# Single aged Caenorhabditis elegans hermaphrodites: fast-aging mobility class C versus mobility class B

Individual aged hermaphrodites from one isogenic C. elegans population were sorted by how well they moved, and each whole worm was lysed and analysed on its own. Class C worms, the least mobile, are treated as fast-aging; class B worms are siblings of the same population that kept more mobility. Because the animals are genetically identical and raised together, differences between classes reflect how unevenly individuals age rather than genotype or environment. Small heat shock proteins such as HSP-16.2, whose high levels in early adulthood usually predict a longer life, were found raised in the fast-aging worms, which the study takes as a sign of failing proteostasis.

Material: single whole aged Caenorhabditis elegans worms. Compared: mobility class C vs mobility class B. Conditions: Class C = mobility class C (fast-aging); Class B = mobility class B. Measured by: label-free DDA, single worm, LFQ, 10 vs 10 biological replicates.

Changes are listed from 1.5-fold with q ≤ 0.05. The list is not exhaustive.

Of 2015 proteins compared, 111 were higher and 143 lower in “Class C” than in “Class B”.

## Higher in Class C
osm-11 (Notch ligand osm-11); 7.8x, 10/10 agree
C18D11.6 (Glycine rich superfamily member); 7.2x, 10/10 agree
asp-1 (Aspartic protease 1); 4.7x, 8/10 agree
rla-2 (60S acidic ribosomal protein P2); 4x, 10/10 agree
hsp-16.48 (Heat shock protein Hsp-16.48/Hsp-16.49); 3x, 8/9 agree
haly-1 (Histidine ammonia-lyase); 2.9x, 10/10 agree
clik-2 (Calponin-like protein clik-2); 2.9x, 10/10 agree
clec-63 (C-type LECtin); 2.9x, 8/9 agree
lys-8 (LYSozyme); 2.7x, 9/10 agree
clec-1 (C-type lectin domain-containing protein); 2.7x, 10/10 agree
hsp-16.1/hsp-16.2 (Heat shock protein Hsp-16.1/Hsp-16.11); 2.6x, 10/10 agree
dhs-9 (DeHydrogenases, Short chain); 2.6x, 10/10 agree
baf-1 (Barrier-to-autointegration factor 1); 2.5x, 10/10 agree
scav-3 (SCAVenger receptor (CD36 family) related); 2.5x, 10/10 agree
vha-2 (V-type proton ATPase 16 kDa proteolipid subunit c 3); 2.4x, 10/10 agree
hacl-1 (2-HydroxyAcyl-CoA Lyase 1); 2.4x, 10/10 agree
clec-146 (C-type lectin domain-containing protein); 2.4x, 10/10 agree
lmp-1 (LAMP family protein lmp-1); 2.3x, 10/10 agree
gstk-1 (Glutathione S-transferase kappa 1); 2.3x, 7/7 agree
cex-1 (Calexcitin-1); 2.2x, 9/10 agree
cnc-6 (CaeNaCin (Caenorhabditis bacteriocin)); 2.2x, 10/10 agree
tomm-22 (Mitochondrial import receptor subunit TOM22 homolog); 2.2x, 9/10 agree
CELE_T28F4.5 (Mammalian cell Death Associated Protein related); 2.2x, 9/9 agree
cyn-7 (Peptidyl-prolyl cis-trans isomerase 7); 2.2x, 10/10 agree
C27B7.9 (INSulin related); 2.1x, 9/10 agree
acs-11 (Fatty Acid CoA Synthetase family); 2.1x, 10/10 agree
F10D7.3 (Uncharacterized monothiol glutaredoxin F10D7.3); 2.1x, 9/10 agree
ttr-32 (TransThyretin-Related family domain); 2x, 7/9 agree
mec-12 (Tubulin alpha-3 chain); 2x, 9/10 agree
rab-5 (RAB family); 2x, 10/10 agree
plin-1 (Perilipin-1 homolog); 2x, 10/10 agree
CELE_F28B4.3 (C-type LECtin); 1.9x, 9/10 agree
C38C10.2 (Uncharacterized transporter slc-17.2); 1.9x, 5/5 agree
bckd-1b (Transket_pyr domain-containing protein); 1.9x, 9/10 agree
glt-1 (Excitatory amino acid transporter); 1.9x, 9/10 agree
sup-1 (Protein SUP-1); 1.9x, 6/6 agree
dhs-3 (Protein dhs-3); 1.9x, 10/10 agree
pfd-5 (Probable prefoldin subunit 5); 1.9x, 10/10 agree
CELE_M01G12.9 (Decapping nuclease); 1.9x, 10/10 agree
daf-22 (Non-specific lipid-transfer protein-like 2); 1.9x, 10/10 agree
snr-7 (Probable small nuclear ribonucleoprotein G); 1.9x, 8/9 agree
nspg-14 (Nematode Specific Peptide family); 1.9x, 8/8 agree
C29G2.6 (Uncharacterized protein C29G2.6); 1.8x, 9/10 agree
cri-3 (Conserved regulator of innate immunity protein 3); 1.8x, 10/10 agree
arf-3 (ADP-Ribosylation Factor homolog); 1.8x, 10/10 agree
ZK632.4 (Probable mannose-6-phosphate isomerase); 1.8x, 10/10 agree
C43E11.9 (60S ribosome subunit biogenesis protein NIP7 homolog); 1.8x, 8/10 agree
pfn-3 (Profilin-3); 1.8x, 10/10 agree
hsp-12.2 (Heat shock protein Hsp-12.2); 1.8x, 10/10 agree
imp-2 (Intramembrane protease 2); 1.8x, 10/10 agree
CELE_Y51H7C.13 (CC domain-containing protein); 1.8x, 10/10 agree
tin-13 (Mitochondrial import inner membrane translocase subunit tim-13); 1.8x, 10/10 agree
inx-13 (Innexin); 1.8x, 9/10 agree
alh-8 (Probable methylmalonate-semialdehyde/malonate-semialdehyde dehydrogenase [acylating], mitochondrial); 1.7x, 10/10 agree
upp-1 (Uridine and thymidine phosphorylase); 1.7x, 10/10 agree
aass-1 (Lysine ketoglutarate reductase); 1.7x, 10/10 agree
eps-8 (SH3 domain-containing protein); 1.7x, 10/10 agree
CELE_Y39G8B.1 (Aldo_ket_red domain-containing protein); 1.7x, 10/10 agree
ccdc-47 (Coiled-coil domain-containing protein 47); 1.7x, 10/10 agree
txdc-12.2 (ThioredoXin Domain Containing protein homolog); 1.7x, 10/10 agree
CELE_T12D8.10 (BolA family protein); 1.7x, 10/10 agree
CELE_Y71H2AM.11 (M20_dimer domain-containing protein); 1.7x, 10/10 agree
vha-5 (V-type proton ATPase 116 kDa subunit a 2); 1.7x, 10/10 agree
irg-7 (Protein irg-7); 1.7x, 9/10 agree
icl-1 (Bifunctional glyoxylate cycle protein); 1.7x, 10/10 agree
B0495.7 (Putative endoplasmic reticulum metallopeptidase 1-A); 1.7x, 10/10 agree
hoe-1 (Zinc phosphodiesterase ELAC protein 2 homolog); 1.7x, 10/10 agree
nkat-3 (Aminotran_1_2 domain-containing protein); 1.7x, 10/10 agree
arf-1 (ADP-ribosylation factor 1-like 2); 1.7x, 10/10 agree
spl-3 (Sphingosine Phosphate Lyase); 1.7x, 10/10 agree
CELE_Y47G6A.15 (DUF148 domain-containing protein); 1.7x, 10/10 agree
twf-2 (TWinFilin actin binding protein homolog); 1.6x, 10/10 agree
tba-2 (Tubulin alpha-2 chain); 1.6x, 10/10 agree
arrd-25 (Arrestin_C domain-containing protein); 1.6x, 10/10 agree
col-8 (Cuticle collagen 8); 1.6x, 8/8 agree
CELE_F55H12.4 (DB domain-containing protein); 1.6x, 9/10 agree
pat-3 (Integrin beta pat-3); 1.6x, 10/10 agree
Y47D3A.21 (Density-regulated protein homolog); 1.6x, 6/6 agree
unc-108 (Ras-related protein Rab-2); 1.6x, 10/10 agree
CELE_Y51H7C.1 (CLIP domain-containing serine protease); 1.6x, 10/10 agree
act-5 (Actin); 1.6x, 10/10 agree
C39E9.8 (DUF19 domain-containing protein); 1.6x, 10/10 agree
CELE_R13H4.2 (Uncharacterized protein); 1.6x, 10/10 agree
rfl-1 (NEDD8-activating enzyme E1 catalytic subunit); 1.6x, 8/8 agree
tni-3 (Troponin I 3); 1.6x, 8/9 agree
CELE_T09B4.8 (Alanine--glyoxylate aminotransferase 2, mitochondrial); 1.6x, 10/10 agree
hpd-1 (4-hydroxyphenylpyruvate dioxygenase); 1.6x, 10/10 agree
dpy-11 (Thioredoxin domain-containing protein); 1.6x, 10/10 agree
C29F5.1 (START domain-containing protein); 1.6x, 10/10 agree
CELE_Y53F4B.18 (Amidase domain-containing protein); 1.6x, 10/10 agree
emb-9 (Collagen alpha-1(IV) chain); 1.6x, 10/10 agree
gfi-1 (GEI-4 (Four) Interacting protein); 1.6x, 10/10 agree
C48E7.1 (Uncharacterized protein); 1.6x, 9/9 agree
F13E6.1 (Uncharacterized protein F13E6.1); 1.5x, 10/10 agree
sca-1 (Calcium-transporting ATPase); 1.5x, 10/10 agree
ifb-1 (Intermediate filament protein ifb-1); 1.5x, 10/10 agree
myo-2 (Myosin-2); 1.5x, 10/10 agree
brp-1 (Bypass of Response to Pheromone in yeast); 1.5x, 8/10 agree
CELE_F23C8.5 (Electron transfer flavoprotein subunit beta); 1.5x, 10/10 agree
vha-16 (V-type proton ATPase subunit); 1.5x, 10/10 agree
myo-3 (Myosin-3); 1.5x, 10/10 agree
rpl-24 (Large ribosomal subunit protein eL24); 1.5x, 10/10 agree
ifa-4 (Intermediate filament protein ifa-4); 1.5x, 10/10 agree
mlc-7 (Myosin Light Chain); 1.5x, 9/10 agree
sar-1 (Small COPII coat GTPase SAR1); 1.5x, 10/10 agree
CELE_Y55F3BR.6 (SHSP domain-containing protein); 1.5x, 10/10 agree
skpo-3 (ShKT domain-containing protein); 1.5x, 10/10 agree
kcc-1 (K+/Cl-Cotransporter); 1.5x, 10/10 agree
mua-6 (Intermediate filament protein ifa-2); 1.5x, 10/10 agree

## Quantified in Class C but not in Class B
scl-2 (SCP domain-containing protein); 9/10 replicates
CELE_F45D3.4 (Uncharacterized protein); 9/10 replicates

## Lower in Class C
npa-1 (Nematode Polyprotein Allergen related); 31x, 10/10 agree
CELE_E04F6.9 (Periplasmic protein); 18x, 10/10 agree
CELE_F40F8.5 (Expressed conserved protein); 14x, 10/10 agree
CELE_Y71H2B.4 (Lipoprotein); 14x, 5/5 agree
CELE_T28A11.2 (DUF19 domain-containing protein); 9.6x, 10/10 agree
far-2 (Fatty-acid and retinol-binding protein 2); 8.3x, 10/10 agree
far-1 (Fatty-acid and retinol-binding protein 1); 8.2x, 9/9 agree
ule-4 (UPF0375 protein ule-4); 8x, 10/10 agree
ttr-44 (TransThyretin-Related family domain); 7.2x, 9/9 agree
ttr-36 (TransThyretin-Related family domain); 7.1x, 10/10 agree
ttr-25 (TransThyretin-Related family domain); 6.8x, 10/10 agree
swm-1 (Serine protease inhibitor swm-1); 6.7x, 3/3 agree
heh-1 (Putative protein heh-1); 6.6x, 4/4 agree
CELE_D1086.1 (DUF19 domain-containing protein); 6x, 9/9 agree
ttr-24 (TransThyretin-Related family domain); 5.8x, 10/10 agree
lbp-3 (Fatty acid-binding protein homolog 3); 5.8x, 10/10 agree
CELE_E04F6.8 (Cuticle protein); 5.4x, 10/10 agree
pqn-24 (Prion-like-(Q/N-rich)-domain-bearing protein); 5.2x, 8/8 agree
lbp-2 (Fatty acid-binding protein homolog 2); 5.1x, 10/10 agree
ttr-47 (TransThyretin-Related family domain); 4.9x, 10/10 agree
CELE_ZK813.7 (Neuropeptide-Like Protein); 4.9x, 3/3 agree
CELE_K11D12.7 (BPTI/Kunitz inhibitor domain-containing protein); 4.9x, 2/2 agree
ttr-5 (Transthyretin-like protein 5); 4.6x, 10/10 agree
vit-4 (Vitellogenin-4); 4.5x, 10/10 agree
trip-4 (ASC-1); 4.4x, 8/8 agree
CELE_ZK856.7 (Secreted protein); 4.3x, 8/8 agree
CELE_Y41C4A.32 (WD_REPEATS_REGION domain-containing protein); 4.3x, 8/8 agree
vit-1 (Vitellogenin-1); 4.3x, 10/10 agree
srp-1 (SERPIN domain-containing protein); 4x, 8/8 agree
F08B12.4 (Uncharacterized protein F08B12.4); 4x, 10/10 agree
CELE_F48E3.4 (Peptidase S1 domain-containing protein); 3.9x, 10/10 agree
CELE_K02F3.9 (DUF148 domain-containing protein); 3.8x, 9/9 agree
nrf-5 (Nose resistant to fluoxetine protein 5); 3.7x, 10/10 agree
lec-5 (Galectin); 3.7x, 10/10 agree
spp-2 (Saposin B-type domain-containing protein); 3.6x, 9/10 agree
CELE_Y4C6B.7 (Activin_recp domain-containing protein); 3.5x, 3/3 agree
cht-3 (Chitinase-like protein C25A8.4); 3.5x, 10/10 agree
ttr-48 (TransThyretin-Related family domain); 3.5x, 10/10 agree
ddo-3 (D-aspartate oxidase 3); 3.5x, 10/10 agree
dod-23 (Downstream Of DAF-16 (Regulated by DAF-16)); 3.5x, 8/9 agree
zig-7 (Zwei Ig domain protein zig-7); 3.5x, 2/2 agree
cpi-1 (Cystatin cpi-1); 3.4x, 10/10 agree
CELE_F53C11.9 (TIL domain-containing protein); 3.4x, 3/3 agree
CELE_F08D12.7 (T20D4.11-like domain-containing protein); 3.4x, 4/4 agree
vit-5 (Vitellogenin-5); 3.3x, 10/10 agree
far-6 (Fatty Acid/Retinol binding protein); 3.3x, 10/10 agree
strl-1 (Steroidogenic acute regulatory-like protein 1); 3.3x, 8/8 agree
C42D4.1 (DUF148 domain-containing protein); 3.3x, 10/10 agree
ttr-35 (TransThyretin-Related family domain); 3.2x, 5/5 agree
tag-225 (Putative metalloproteinase inhibitor tag-225); 3.2x, 10/10 agree
CELE_D1086.10 (Salivary glue protein Sgs-3-like); 3.1x, 10/10 agree
ttr-41 (TransThyretin-Related family domain); 3x, 9/9 agree
C25E10.8 (TIL domain-containing protein); 3x, 10/10 agree
vit-3 (Vitellogenin-3); 2.9x, 9/10 agree
vit-2 (Vitellogenin-2); 2.9x, 10/10 agree
vit-6 (Vitellogenin-6); 2.9x, 10/10 agree
perm-4 (PERMeable eggshell); 2.9x, 10/10 agree
B0403.3 (Uncharacterized protein B0403.3); 2.9x, 10/10 agree
CELE_ZK105.1 (DUF19 domain-containing protein); 2.8x, 10/10 agree
CELE_D1086.3 (DUF19 domain-containing protein); 2.8x, 10/10 agree
ttr-51 (TransThyretin-Related family domain); 2.8x, 10/10 agree
B0513.4 (Transposase); 2.7x, 10/10 agree
CELE_T23B12.8 (Cys_knot domain-containing protein); 2.7x, 3/3 agree
C39D10.7 (Chitin-binding type-2 domain-containing protein); 2.6x, 10/10 agree
ttr-6 (TransThyretin-Related family domain); 2.6x, 10/10 agree
CELE_Y50D4B.4 (PAW domain-containing protein); 2.6x, 8/8 agree
cpz-1 (Cathepsin Z-1); 2.5x, 10/10 agree
CELE_D1086.11 (DUF19 domain-containing protein); 2.5x, 10/10 agree
C04E12.2 (DUF19 domain-containing protein); 2.5x, 3/3 agree
CELE_K08C7.6 (GLPGLI family protein); 2.4x, 4/4 agree
cpi-2 (Cystatin cpi-2); 2.4x, 10/10 agree
lgmn-1 (Legumain); 2.4x, 10/10 agree
ttr-45 (TransThyretin-Related family domain); 2.4x, 10/10 agree
tbh-1 (Tyramine beta-hydroxylase); 2.4x, 10/10 agree
CELE_F25E2.2 (Abnormal cell migration protein 18-like fibronectin type I domain-containing protein); 2.4x, 10/10 agree
CELE_Y43F8B.11 (DUF19 domain-containing protein); 2.4x, 3/3 agree
spon-1 (F-spondin); 2.4x, 9/9 agree
ccg-1 (Conserved Cysteine/Glycine domain protein); 2.3x, 10/10 agree
tep-1 (TEP (ThiolEster containing Protein)); 2.3x, 10/10 agree
ttr-16 (Transthyretin-like protein 16); 2.2x, 10/10 agree
CELE_D1086.6 (DUF19 domain-containing protein); 2.2x, 9/9 agree
pvf-1 (PDGF_2 domain-containing protein); 2.2x, 10/10 agree
hex-1 (Beta-hexosaminidase A); 2.2x, 10/10 agree
srp-7 (SERPIN domain-containing protein); 2.2x, 10/10 agree
ZC412.3 (Uncharacterized protein ZC412.3); 2.1x, 7/7 agree
pho-14 (Intestinal acid PHOsphatase); 2.1x, 9/10 agree
his-74 (Histone H3.3-like type 2); 2.1x, 8/8 agree
sysm-1 (SYstemic Stress signaling Mediator); 2.1x, 5/5 agree
syd-2 (Liprin-alpha); 2.1x, 10/10 agree
C36C5.5 (DUF19 domain-containing protein); 2.1x, 2/2 agree
CELE_Y47G6A.33 (C6 domain-containing protein); 2x, 8/8 agree
perm-2 (PERMeable eggshell); 2x, 9/10 agree
far-3 (Fatty Acid/Retinol binding protein); 2x, 9/10 agree
spp-15 (Saposin B-type domain-containing protein); 2x, 10/10 agree
CELE_K11D12.13 (BPTI/Kunitz inhibitor domain-containing protein); 1.9x, 7/7 agree
spp-12 (Saposin B-type domain-containing protein); 1.9x, 8/8 agree
him-4 (EGF-like domain-containing protein); 1.9x, 10/10 agree
hmg-5 (HMG box-containing protein 5); 1.9x, 8/8 agree
ctf-4 (Mcl1_mid domain-containing protein); 1.9x, 5/5 agree
CELE_Y69H2.3 (Follistatin-like domain-containing protein); 1.9x, 10/10 agree
spp-10 (SaPosin-like Protein family); 1.9x, 10/10 agree
cpr-6 (Cathepsin B-like cysteine proteinase 6); 1.9x, 10/10 agree
CELE_VC5.2 (Laminin EGF-like domain-containing protein); 1.9x, 6/6 agree
tpxl-1 (TPX2 (Targeting Protein for Xenopus Klp2)-Like); 1.9x, 9/9 agree
skpo-1 (Peroxidase skpo-1); 1.8x, 9/10 agree
CELE_F47G3.4 (TIL domain-containing protein); 1.8x, 10/10 agree
valv-1 (LIM zinc-binding domain-containing protein); 1.8x, 9/10 agree
C08F8.9 (Uncharacterized protein); 1.8x, 2/2 agree
CELE_Y49E10.4 (Protein disulfide-isomerase); 1.8x, 9/10 agree
endu-1 (Endoribonuclease endu-1); 1.8x, 10/10 agree
htz-1 (Histone H2A.V); 1.7x, 10/10 agree
hil-5 (Histone H1.5); 1.7x, 9/10 agree
CELE_Y60A3A.21 (Conserved secreted protein); 1.7x, 7/7 agree
rps-24 (40S ribosomal protein S24); 1.7x, 10/10 agree
timp-1 (NTR domain-containing protein); 1.7x, 9/10 agree
bicd-1 (Protein bicaudal D homolog); 1.7x, 9/9 agree
smz-1 (Sperm Meiosis PDZ domain containing proteins); 1.7x, 7/7 agree
tin-9.1 (Mitochondrial import inner membrane translocase subunit Tim9); 1.7x, 8/9 agree
CELE_F08F8.7 (Ribulose-phosphate 3-epimerase); 1.7x, 8/8 agree
aagr-2 (P-type domain-containing protein); 1.6x, 10/10 agree
C14B9.2 (Probable protein disulfide-isomerase A4); 1.6x, 9/10 agree
CELE_Y53H1B.2 (Slit-like 3 protein); 1.6x, 10/10 agree
CELE_T21H3.1 (Lipase_3 domain-containing protein); 1.6x, 10/10 agree
pid-3 (Protein pid-3); 1.6x, 10/10 agree
cpl-1 (Cathepsin L-like); 1.6x, 9/10 agree
dct-16 (DAF-16/FOXO Controlled, germline Tumor affecting); 1.6x, 10/10 agree
pcp-5 (Prolyl carboxy peptidase like protein 5); 1.6x, 10/10 agree
dcap-1 (mRNA-decapping enzyme 1); 1.6x, 6/6 agree
CELE_Y32F6A.5 (Retinoid-inducible serine carboxypeptidase); 1.6x, 10/10 agree
C04H5.7 (Toxin); 1.6x, 9/10 agree
CELE_Y57G11B.5 (DUF19 domain-containing protein); 1.6x, 10/10 agree
CELE_F55B11.2 (DUF19 domain-containing protein); 1.5x, 8/10 agree
C34C12.8 (GrpE protein homolog, mitochondrial); 1.5x, 5/5 agree
rps-19 (Small ribosomal subunit protein eS19); 1.5x, 10/10 agree
ule-2 (Uterine Lumin Expressed/locailized); 1.5x, 8/10 agree
mai-2 (ATPase inhibitor mai-2, mitochondrial); 1.5x, 10/10 agree
C44B7.5 (Uncharacterized protein C44B7.5); 1.5x, 9/10 agree

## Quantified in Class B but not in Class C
F10G2.1 (UPF0376 protein F10G2.1); 10/10 replicates
CELE_F35F10.5 (DUF19 domain-containing protein); 9/10 replicates
CELE_F35F10.1 (PAW domain-containing protein); 10/10 replicates
CELE_Y57G11C.40 (DUF19 domain-containing protein); 10/10 replicates
cpr-5 (Cathepsin B-like cysteine proteinase 5); 9/10 replicates
F37F2.2 (Probable signal recognition particle 19 kDa protein); 8/10 replicates

Lysosomal components are higher in the fast-aging worms, including the aspartyl protease ASP-1, the LAMP-family protein LMP-1 and the V-ATPase subunit VHA-2, together with the small heat shock proteins HSP-16.48 and HSP-16.1/16.2. Many secreted proteins are lower: the vitellogenins VIT-1 and VIT-4, several transthyretin-related proteins, and the lipid carriers FAR-1, FAR-2, LBP-2 and LBP-3. Whole worms include the gut, the germline and any retained embryos, so part of the drop in yolk and secreted proteins may reflect differences in reproductive state between classes.